## Rattus norvegicus Fiz1, FLT3-interacting zinc finger 1

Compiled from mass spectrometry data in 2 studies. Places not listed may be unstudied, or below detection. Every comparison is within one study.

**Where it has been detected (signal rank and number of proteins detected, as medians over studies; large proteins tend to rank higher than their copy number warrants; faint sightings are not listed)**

- INS-1E cells | #2200 of 10000 (1 study)
- heart primordium | #3600 of 7200 (1 study)
- primitive heart tube | #4500 of 7100 (1 study)

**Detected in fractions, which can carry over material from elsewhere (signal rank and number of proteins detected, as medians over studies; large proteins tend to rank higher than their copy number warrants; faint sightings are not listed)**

- INS-1E cells, nucleus | #920 of 9300 (1 study)
- INS-1E cells, membranes | #1900 of 9300 (1 study)
- INS-1E cells, cytoplasm | #1800 of 6800 (1 study)

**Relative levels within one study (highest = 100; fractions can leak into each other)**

- fractions of INS-1E cells: nucleus 100, cytoplasm 30, membranes 26, whole 24

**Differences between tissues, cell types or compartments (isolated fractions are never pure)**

- nucleus vs total lysate, in Rattus norvegicus INS-1E cells: 4-fold higher (n=3)